11-Oxo-alpha-amyrin

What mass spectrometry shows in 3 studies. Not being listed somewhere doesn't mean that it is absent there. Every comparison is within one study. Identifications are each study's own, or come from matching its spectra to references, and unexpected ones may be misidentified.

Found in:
plant tissue (Bassia scoparia) [1 study]
plant extract (Euphorbiaceae) [1 study]
silage (Medicago sativa) [1 study]